Title: Mycolicibacterium smegmatis MSMEG_5010 – Smu12A [A0R273]

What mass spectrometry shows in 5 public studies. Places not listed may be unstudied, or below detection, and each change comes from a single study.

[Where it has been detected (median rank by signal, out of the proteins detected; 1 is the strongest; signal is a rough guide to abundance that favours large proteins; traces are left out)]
  cultured cells: no. 1600 of 3600 (5 studies, 1200 to 2200)

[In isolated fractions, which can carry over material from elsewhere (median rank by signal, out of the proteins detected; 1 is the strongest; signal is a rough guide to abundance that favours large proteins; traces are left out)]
  cultured cells, ribosomes: no. 490 of 3100 (1 study)

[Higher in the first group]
  Mycolicibacterium smegmatis MC2 155 cultures grown in 7H9 medium | heat shock 45 °C for 3 h vs 37 °C, wild type | 2x (n=3)